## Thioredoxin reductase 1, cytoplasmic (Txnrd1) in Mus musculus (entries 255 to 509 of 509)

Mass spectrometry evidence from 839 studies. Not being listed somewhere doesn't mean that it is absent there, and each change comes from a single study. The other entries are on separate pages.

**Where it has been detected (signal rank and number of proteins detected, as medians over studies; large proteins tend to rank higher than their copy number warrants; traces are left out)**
- colon secretory progenitor cells: #600 of 1100 (1 study)
- AML cells: #1400 of 5600 (1 study)
- calvaria: #1200 of 4600 (1 study)
- sublingual gland: #1100 of 3900 (1 study)
- activated CD4+ T cells: #1300 of 4600 (2 studies, 1200 to 1400)
- hematopoietic progenitor cells: #1500 of 6600 (1 study)
- retina: #1100 of 3800 (14 studies, middle half 1100 to 1200)
- pancreatic cancer cells: #1600 of 7100 (1 study)
- peritoneal exudate cells: #1300 of 4700 (1 study)
- hippocampus: #1200 of 4300 (41 studies, middle half 1100 to 1400)
- abscess interface (Mus musculus with Staphylococcus aureus): #880 of 2200 (1 study)
- marginal zone B cells: #1300 of 4900 (1 study)
- splenic marginal zone B cells: #1300 of 4900 (1 study)
- reticulocytes: #850 of 2000 (1 study)
- skeletal muscle fibers: #820 of 1800 (1 study)
- spermatocytes: #1600 of 7000 (1 study)
- brain: #1300 of 4400 (44 studies, middle half 1000 to 1500)
- LSK hematopoietic stem and progenitor cells: #760 of 1500 (1 study)
- medial prefrontal cortex: #950 of 2400 (1 study)
- cerebrospinal fluid: #830 of 1800 (1 study)
- cortex: #1300 of 4200 (3 studies, 590 to 1400)
- forebrain excitatory neurons: #1300 of 4700 (1 study)
- circle of Willis: #1200 of 4000 (1 study)
- bone marrow: #1300 of 4400 (4 studies, 890 to 1500)
- Hoxb8-FL cells: #1000 of 2600 (1 study)
- colon enterocytes: #770 of 1500 (1 study)
- C2C12 myotubes: #1200 of 3700 (4 studies, 540 to 3300)
- colon tuft cells: #570 of 830 (1 study)
- tibialis anterior muscle: #880 of 1900 (4 studies, 490 to 1400)
- mesangial cells: #1200 of 3500 (1 study)
- pulmonary artery smooth muscle cells: #950 of 2200 (1 study)
- monocytic MDSCs: #870 of 1900 (1 study)
- heart: #1300 of 3800 (30 studies, middle half 990 to 1400)
- bone marrow pro/pre-B cells: #1300 of 4200 (1 study)
- cerebral cortex: #1400 of 4500 (15 studies, middle half 960 to 1500)
- nucleus accumbens: #840 of 1700 (4 studies, 630 to 1000)
- intestinal crypt (Paneth cell-enriched): #640 of 1000 (1 study)
- pelvis: #1600 of 6100 (1 study)
- mixed forebrain culture: #1200 of 3300 (1 study)
- ileum (Mus musculus with Schistosoma mansoni): #670 of 1100 (1 study)
- forearm bone: #1600 of 6400 (1 study)
- primary neurons: #1500 of 5000 (2 studies, 490 to 2400)
- corpus callosum: #1500 of 5100 (2 studies, 1300 to 1600)
- left ventricle: #1400 of 4800 (5 studies, 900 to 1800)
- intestinal villus: #660 of 1000 (1 study)
- testis: #1600 of 5500 (8 studies, middle half 1400 to 1700)
- spinal cord: #1200 of 3300 (5 studies, 550 to 1300)
- naive CD4+ T cells: #1300 of 3500 (4 studies, 610 to 2500)
- microglia: #1600 of 5200 (9 studies, middle half 1100 to 1800)
- aorta: #1400 of 4000 (4 studies, 1200 to 1500)
- aortic arch: #980 of 1900 (2 studies, 830 to 1100)
- ventral mesencephalon: #870 of 1500 (1 study)
- pancreatic cancer organoids: #1600 of 5100 (1 study)
- brain endothelial cells: #1500 of 4300 (5 studies, 1200 to 1900)
- caudate putamen: #890 of 1500 (1 study)
- femur: #1800 of 6200 (1 study)
- brainstem: #1300 of 3300 (1 study)
- 3T3-L1 adipocytes: #1300 of 3000 (1 study)
- astrocytes: #2000 of 6800 (2 studies, 1300 to 2600)
- splenic CD4+ T cells: #980 of 1700 (1 study)
- medial forebrain bundle: #920 of 1500 (1 study)
- Hoxb8-derived neutrophils: #1500 of 3900 (1 study)
- hippocampal CA pyramidal cell layer: #1500 of 3800 (1 study)
- cardiac endothelial cells: #1200 of 2100 (1 study)
- bone marrow inflammatory monocytes: #2100 of 6700 (1 study)
- tendon: #1400 of 3000 (2 studies, 1300 to 1500)
- EpH4 cells: #1100 of 1800 (1 study)
- skin: #1400 of 2700 (3 studies, 1100 to 1600)
- forepaw: #1600 of 3500 (1 study)
- paw skin: #2200 of 6900 (2 studies, 2200 to 2300)
- Y1 cells: #1600 of 3400 (1 study)
- mammary xenograft tumor (Homo sapiens with Mus musculus): #2500 of 8100 (1 study)
- Purkinje cells: #1400 of 2600 (1 study)
- peritoneal mast cells: #1900 of 4700 (1 study)
- renal proximal tubule cells: #1300 of 2000 (1 study)
- frontal cortex: #2100 of 5400 (2 studies, 840 to 3300)
- glomerular endothelial cells: #1800 of 4000 (1 study)
- gastric epithelial cells: #1900 of 4400 (1 study)
- induced regulatory T cells: #1700 of 3800 (1 study)
- superior mesenteric artery: #1400 of 2400 (1 study)
- round spermatids: #2300 of 6100 (2 studies, 2000 to 2600)
- intestinal crypts: #1800 of 3800 (2 studies, 1300 to 2300)
- prostate: #1700 of 3100 (2 studies)
- aortic root: #1500 of 2400 (1 study)
- blood basophils: #1900 of 3700 (1 study)
- KP-1 cells: #2000 of 3600 (1 study)
- colon epithelium (Mus musculus with Citrobacter rodentium): #2700 of 6300 (1 study)
- back skin: #2200 of 3600 (1 study)
- cortical GFP-negative cells: #3100 of 4700 (1 study)
- hippocampal graft (Homo sapiens with Mus musculus): #4600 of 7600 (1 study)

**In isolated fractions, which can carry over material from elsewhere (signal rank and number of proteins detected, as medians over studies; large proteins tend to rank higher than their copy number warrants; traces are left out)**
- mesothelial cells, cytosol: #17 of 4200 (1 study)
- small intestinal epithelial cells, cytosol: #99 of 4900 (1 study)
- embryonic fibroblasts, cytoplasm: #63 of 2000 (1 study)
- mesothelial cells, membranes: #160 of 6000 (1 study)
- hepatocytes, culture medium: #90 of 1400 (1 study)
- astrocytes, culture medium: #140 of 3400 (1 study)
- cancer-associated fibroblasts, culture medium: #170 of 3400 (1 study)
- embryonic fibroblasts, culture medium: #150 of 2300 (2 studies, 98 to 210)
- bone marrow-derived macrophages, culture medium: #120 of 1200 (1 study)
- brain endothelial cells, culture medium: #160 of 2000 (1 study)
- gonadal white adipocytes, culture medium: #310 of 6900 (1 study)
- bone marrow neutrophils, neutrophil extracellular traps (Mus musculus with SFTS virus): #280 of 4200 (1 study)
- bone marrow c-Kit+ cells, culture medium: #140 of 1000 (1 study)
- C2C12 cells, cytoplasm: #360 of 6900 (1 study)
- cortical cultures, culture medium (Mus musculus with Human alphaherpesvirus 1): #220 of 2600 (1 study)
- bone marrow neutrophils, neutrophil extracellular traps: #320 of 4600 (1 study)
- pancreatic cancer cells, culture medium: #260 of 2800 (1 study)
- cortical cultures, culture medium: #250 of 2500 (1 study)
- gastrocnemius muscle, soluble fraction: #330 of 4300 (1 study)
- MIN6 cells, culture medium: #170 of 1100 (1 study)
- embryonic fibroblasts, membranes: #320 of 3700 (1 study)
- liver, post-nuclear supernatant: #340 of 3800 (1 study)
- SCLC cells, extracellular vesicles: #290 of 2300 (1 study)
- mast cell intracellular traps, secretome: #130 of 440 (1 study)
- bone marrow, cytoplasm: #560 of 7300 (1 study)
- reprogrammed hepatocytes, culture medium: #300 of 1700 (1 study)
- retina photoreceptor segments, photoreceptor segments: #420 of 3000 (1 study)
- primary hepatocytes, culture medium: #410 of 2900 (1 study)
- hepatic stellate cells, cytosol: #440 of 3100 (1 study)
- skeletal muscle, cytosol: #300 of 1500 (1 study)
- retina outer nuclear layer, outer nuclear layer: #440 of 3200 (1 study)
- C2C12 myotubes, culture medium: #280 of 1200 (1 study)
- stem cells, chromatin: #540 of 4300 (1 study)
- MH-S cells, extracellular vesicles: #540 of 4300 (1 study)
- dermal microvascular endothelial cells, extracellular vesicles: #510 of 3300 (1 study)
- liver, cytoplasm: #740 of 6600 (1 study)
- 9091 pancreatic cancer cells, culture medium: #500 of 2700 (1 study)
- hippocampus, cytosol: #860 of 7800 (1 study)
- embryonic stem cells, cytosol: #560 of 3300 (1 study)
- MC38 cells, culture medium: #420 of 1800 (1 study)
- iKras PDAC cells, OOPS organic phase: #540 of 2800 (1 study)
- frontal cortex, synaptosomes: #620 of 3000 (1 study)
- embryonic stem cells, nucleus: #750 of 4200 (1 study)
- cerebral cortex, cytosol: #1100 of 8200 (1 study)
- pancreas, soluble fraction: #790 of 4000 (1 study)
- heart left ventricle, soluble fraction: #820 of 3800 (1 study)
- kidney, nuclear extract: #1200 of 7200 (1 study)
- epiblast stem cells, chromatin: #890 of 4000 (1 study)
- skeletal muscle, soluble fraction: #790 of 3100 (1 study)
- E0771 LM2 cells, plasma membrane: #830 of 3300 (1 study)
- T-cell blasts, T-cell immunological synaptosomes: #940 of 3300 (1 study)
- small intestinal epithelial cells, membranes: #1300 of 6400 (1 study)
- brain microvessels, microvascular fragments: #1600 of 9100 (1 study)
- T-cell blasts, exosomes: #920 of 3100 (1 study)
- embryonic stem cells, chromatin: #1500 of 7900 (1 study)
- cerebral cortex, synaptoneurosomes: #1700 of 8600 (1 study)
- inferior colliculus, synaptosome-enriched P2 fraction: #1300 of 4700 (1 study)
- cerebral cortex, synaptosomes: #1700 of 8100 (1 study)
- heart, membranes: #1400 of 4900 (1 study)
- striatum, synaptosomes: #1700 of 7800 (1 study)
- liver, nuclear extract: #1700 of 6500 (1 study)
- lung, nuclear extract: #1800 of 7400 (1 study)
- hippocampus, synaptosomes: #1900 of 8100 (1 study)
- bone marrow, membranes: #2300 of 8500 (1 study)

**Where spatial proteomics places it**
- cytosol: E14TG2a cells
- cytoplasm: liver

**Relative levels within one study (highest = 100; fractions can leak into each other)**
- 4-cell embryo 100, MII oocytes 95, late 2-cell embryo 92, 8-cell embryo 90, down to blastocyst 40
- cultured microglia 100, BV-2 cells 64, microglia 9
- kidney 100, liver 95, brain 57
- skeletal muscle 100, brain 78, spleen 67, liver 66, down to lung 28
- sciatic nerve 100, dorsal spinal cord 79, dorsal root ganglion 72, paw skin 32
- fractions of neural stem cells: cytosol 100, whole 45, nucleus 6
- fractions of 4T1 cells: motile vesicles 100, large extracellular vesicles 42, blebbisomes 38, 2800 g pellet 33, down to small extracellular vesicles 11

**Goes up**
- low-quality vs standard-quality feeder layer, medium at 16 h — conditioned medium of lethally irradiated mouse 3T3-J2 fibroblast feeder cells — 2.6-fold (n=3)
- urban PM0.2 (50 µg/ml, 24 h) vs vehicle — primary adult astrocyte cultures from cortex of adult C57BL/6J mice — 1.7-fold (n=5)
- LPS + IL-4 stimulation vs naive — primary B cells from mouse lymph nodes, activated in culture — 1.6-fold (n=3)
- activated vs naive — primary B cells from mouse lymph nodes — 1.6-fold (n=3)
- LPS and IL-4 (24 h) vs naive — CD19+ B cells sorted from lymph nodes of adult C57BL/6 mice — 1.7-fold (n=3)
- Compound 27 Elovl1 inhibitor (7 days) vs vehicle — membrane fraction of bone marrow cells from INR leukemic mice co-cultured with bone marrow endothelial cells — 1.5-fold (n=3)
- leukemia with homozygous mutant IL7R vs control pro/pre-B cells — sorted CD45-intermediate B220-intermediate IgM-negative pro- and pre-B cell precursors from bone marrow of mice — 1.8-fold (n=3)
- sorafenib vs DMSO — C2C12 mouse myotubes — 1.6-fold (n=3)
- NAE1 knockout vs wild type — activated CD8+ T cells from mice — 2.5-fold (n=4)
- MLN4924 vs untreated wild type — activated CD8+ T cells from mice — 2.8-fold (n=4)
- ZNG1 mutant vs wild type, both with Beng50 — cultured mouse cells with mutant ZNG1 vs cultured mouse cells with wild-type ZNG1 — 1.5-fold (n=4)
- Clpp knockout plus Lonp1 knockdown vs control — immortalized mouse embryonic fibroblasts — 1.6-fold (n=3)
- 48 h of epiblast-like cell induction vs untreated — mouse embryonic stem cells (E14TG2a) differentiated towards epiblast-like cells — 1.8-fold (n=4)
- 72 h of epiblast-like cell induction vs untreated — mouse embryonic stem cells (E14TG2a) differentiated towards epiblast-like cells — 1.8-fold (n=4)
- epiblast-like cells (48 h differentiation) vs naive embryonic stem cells, both wild type — epiblast-like cells differentiated for 48 h from mouse J1 embryonic stem cells vs naive mouse J1 embryonic stem cells cultured in 2i/LIF — 1.9-fold (n=3)
- 8 weeks high-fat diet vs 8 weeks regular chow — epididymal visceral white adipose tissue of mice — 5.1-fold (n=5)
- 4 weeks high-fat diet then 4 weeks chow vs 8 weeks regular chow — epididymal visceral white adipose tissue of mice — 6.1-fold (n=5)
- 48 h vs 0 h — mouse embryonic stem cell-derived gastruloids — 2.2-fold (n=3)
- 72 h vs 0 h — mouse embryonic stem cell-derived gastruloids — 1.6-fold (n=3)
- 96 h vs 0 h — mouse embryonic stem cell-derived gastruloids — 1.6-fold (n=3)
- 120 h vs 0 h — mouse embryonic stem cell-derived gastruloids — 1.8-fold (n=3)
- medium from Atg7 knockout adipocytes vs medium from wild type adipocytes, both on high-fat diet — medium conditioned for 24 h by gonadal white adipose tissue adipocytes from high-fat-diet-fed mice — 3.1-fold (n=4)
- heterozygous Chchd10 mutant knock-in vs wild type — heart tissue of mice — 2.7-fold (n=4)
- cardiac-specific Cox10 knockout vs wild type — heart of young mice — 2-fold (n=5)
- LPS (24 h) vs untreated, in wild type cells — immortalized adult-derived mouse microglial (IMG) cells — 1.8-fold (n=3)
- LPS (24 h) vs untreated, in Kdm5b knockout cells — immortalized adult-derived mouse microglial (IMG) cells — 1.9-fold (n=3)
- Pam3CSK4 (100 ng/mL, 6 h) vs untreated — immortalized bone-marrow-derived macrophages from mice — 1.7-fold (n=3)
- extracellular Kdo2-lipid A (1 ng/mL, 24 h) vs untreated — immortalized bone-marrow-derived macrophages from mice — 1.6-fold (n=3)
- transfected Kdo2-lipid A (1 ng/mL, 24 h) vs untreated — immortalized bone-marrow-derived macrophages from mice — 1.6-fold (n=3)
- Pam3CSK4 priming then transfected Kdo2-lipid A vs untreated — immortalized bone-marrow-derived macrophages from mice — 2-fold (n=3)
- Pam3CSK4 priming then transfected lipid IVa vs untreated — immortalized bone-marrow-derived macrophages from mice — 1.7-fold (n=3)
- differentiated enterocyte-like state (Wnt inhibition with IWP-2) vs crypt-like state (Wnt stimulation with CHIR99021) — mini-gut organoids grown from mouse Lgr5+ intestinal stem cells in Matrigel — 1.5-fold (n=3)
- differentiated (Wnt inhibition, IWP-2) vs crypt-like (Wnt stimulation, CHIR99021) — mini-gut organoids grown in Matrigel from mouse Lgr5+ intestinal stem cells — 1.6-fold (n=3)
- 4 weeks vs 1 week of age — kidney of C57BL/6J mice — 2-fold (n=10)
- hepatocyte-specific HyD-LIR-Venus expression (Alb-Cre) vs HyD-LIR flox/flox control without Cre — livers of 5-week-old HyD-LIR flox/flox mice — 3.3-fold
- 4 weeks vs 1 week of age — liver of C57BL/6J mice — 1.6-fold (n=10)
- hepatocyte-specific Atg7 knockout vs control — cytoplasmic fraction of livers from 3-month-old C57BL/6 mice — 5.2-fold
- hepatocyte Atg7 knockout with p62 S351A vs control — cytoplasmic fraction of livers from 3-month-old C57BL/6 mice — 2.9-fold
- Neisseria OMVs (50 µg/mL, 24 h) vs PBS — mouse macrophages in culture — 2.1-fold (n=3)
- IgE and IL-33 vs untreated — cultured primary mouse mast cells — 1.8-fold (n=4)
- IgE, IL-4 and IL-33 vs untreated — cultured primary mouse mast cells — 1.5-fold (n=4)
- day 21 vs day 7 of osteogenic differentiation — matrix vesicles isolated from extracellular matrix of MC3T3-E1 mouse osteoblast cultures — 2.5-fold (n=3)
- 24 h activation with anti-CD3/CD28 vs resting, young mice — naive CD4+ T cells purified from spleens of mice — 1.5-fold (n=3)
- valinomycin vs vehicle — mouse NIH-3T3 fibroblasts — 2.4-fold (n=3)
- cycloheximide vs control — mouse NIH/3T3 fibroblasts — 2.2-fold (n=4)
- 24 h 2D culture of primary hepatocytes vs whole liver — primary hepatocytes isolated from liver of adult male C57BL/6NTac mice and 2D-cultured vs liver of adult male C57BL/6NTac mice — 2.2-fold (n=8)
- Maea conditional knockout vs wild type — sorted blood reticulocytes of mice — 1.3-fold (n=3)
- Ube2h conditional knockout (Vav1-Cre) vs wild type — sorted blood reticulocytes of mice — 1.4-fold (n=3)
- Maea conditional knockout (Vav1-Cre) vs wild type — sorted blood reticulocytes of mice — 1.4-fold (n=2)
- human aromatase overexpression (AROM+) vs wild type — testis of 11-month-old male mice — 1.6-fold (n=3)

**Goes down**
- blastocyst vs full-grown oocyte — blastocysts from C57BL/6J female x PWK/PhJ male mice, cultured in vitro from 8-cell embryos vs full-grown oocytes of C57BL/6J female mice — 5.5-fold (n=2)
- aged vs postnatal day 25 — brain of mice — 2.3-fold (n=3)
- insulin (10 nM, 6 h) vs untreated — conditioned serum-free medium of differentiated C2C12 myotubes — 1.5-fold (n=5)
- wild-type C. rodentium-attached cells (6 dpi) vs uninfected — EpCAM+ colonic epithelial cells sorted from distal colon of C57BL/6 mice — 2.6-fold (n=3)
- CRM12 C. rodentium-attached cells (6 dpi) vs uninfected — EpCAM+ colonic epithelial cells sorted from distal colon of C57BL/6 mice — 2.3-fold (n=3)
- CYLD-deficient vs wild-type, day 3 of reprogramming — mouse embryonic fibroblasts and early iPSC colonies during reprogramming with Yamanaka factors — 2.4-fold (n=3)
- CYLD-deficient vs wild-type, day 4 of reprogramming — mouse embryonic fibroblasts and early iPSC colonies during reprogramming with Yamanaka factors — 3.4-fold (n=3)
- 2iL to serum/LIF for 3 days vs 2iL — mouse E14Tg2a embryonic stem cells — 1.6-fold (n=3)
- 2iL to serum/LIF for 7 days vs 2iL — mouse E14Tg2a embryonic stem cells — 1.7-fold (n=3)
- COX10 knockout vs wild type — gastrocnemius muscle of adult male mice — 1.7-fold (n=3)
- LPS (6 h) vs untreated — immortalized mouse macrophages (wild type) — 1.6-fold (n=3)
- LPS (6 h) vs untreated, in MARCKS knockout cells — immortalized mouse macrophages with CRISPR MARCKS knockout — 1.5-fold (n=3)
- postnatal day 30 vs postnatal day 1, wild type — whole lenses of postnatal day 30 C57BL/6J mice vs whole lenses of postnatal day 1 C57BL/6J mice — 1.3-fold (n=3)
- p62 S351A knock-in vs p62 wild type, both with hepatocyte Atg7 knockout — cytoplasmic fraction of livers from 3-month-old C57BL/6 mice — 1.8-fold
- p62 T352A knock-in vs p62 wild type, both with hepatocyte Atg7 knockout — cytoplasmic fraction of livers from 3-month-old C57BL/6 mice — 3.9-fold
- 32 °C vs 37 °C, both in 350 mOsm/l medium — quiescent primary lung fibroblasts from mice, grown to confluence in culture — 1.7-fold (n=2)
- osmotic stress (sucrose 450 mosm/L, 24 h) vs control medium, both mock transfected — mouse embryonic fibroblast (MEF) cells — 1.7-fold (n=5)
- Txnrd1 knockout vs wild type, both treated with BSO — mouse Pfa1 cells — quantified only in wild type + BSO (n=5)
- zygotene vs leptotene spermatocytes — sorted male germ cells from mouse testis — 1.8-fold (n=3)

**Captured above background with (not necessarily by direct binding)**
- APEX2-CCNF biotinylation with biotin-phenol vs without biotin-phenol — streptavidin pull-downs from mouse N2a cells stably expressing myc-APEX2-CCNF — 3.1-fold (n=3)
- TMEM192-3xHA anti-HA LysoIP vs untagged background, cells without human APOE — anti-HA lysosome immunoprecipitates from mouse Neuro-2a neuroblastoma cells — 10-fold (n=3)
- TMEM192-3xHA anti-HA LysoIP vs untagged background, cells expressing human APOE3 — anti-HA lysosome immunoprecipitates from mouse Neuro-2a neuroblastoma cells — 16-fold (n=3)
- TMEM192-3xHA anti-HA LysoIP vs untagged background, cells expressing human APOE4 — anti-HA lysosome immunoprecipitates from mouse Neuro-2a neuroblastoma cells — 17-fold (n=3)

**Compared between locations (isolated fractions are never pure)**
- MoVes vs small EVs — extracellular vesicles from mouse 4T1 breast cancer cells — 10-fold higher (n=3)
- MoVes vs large EVs — extracellular vesicles from mouse 4T1 breast cancer cells — 2.1-fold higher (n=3)
- brain capillary fraction vs whole brain lysate — Mus musculus — 3-fold lower (n=4)
- GFP-positive interneurons vs GFP-negative cells, both from sham mice — Mus musculus — 3.4-fold higher (n=6)
- GFP-positive interneurons vs GFP-negative cells, both sham — Mus musculus — 1.8-fold higher (n=6)
- dentate gyrus granule cells vs CA pyramidal cells — Mus musculus — 1.8-fold higher (n=2)
- BFP-positive vs reporter-negative cells — FACS-sorted cells from mouse embryonic stem cell-derived gastruloids — 1.6-fold higher (n=3)
- kidney vs brain — Mus musculus — 1.7-fold higher (n=2)
- kidney vs liver, ZT4 — Mus musculus nuclear extract — 1.7-fold higher (n=3)
- kidney vs liver, ZT7 — Mus musculus nuclear extract — 1.6-fold higher (n=3)
- liver vs brain — Mus musculus — 1.6-fold higher (n=2)
- liver vs brain — Mus musculus — 1.7-fold higher (n=2)
- lung vs liver, ZT10 — Mus musculus nuclear extract — 2.3-fold lower (n=3)
- mesangial cells vs endothelial cells — Mus musculus — 2-fold higher (n=5)
- nucleus vs whole cell input — mouse neural stem cells — 8-fold lower (n=4)
- nucleus vs cytosol — mouse neural stem cells — 18-fold lower (n=4)
- podocytes vs endothelial cells — Mus musculus — 1.7-fold higher (n=5)

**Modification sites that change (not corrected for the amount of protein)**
- Y241 phosphotyrosine (Q9JMH6): Fgfr2 lacking exon 18 vs full-length Fgfr2 — mouse NMuMG mammary epithelial cells stably expressing the indicated construct — 1.6-fold lower (n=3)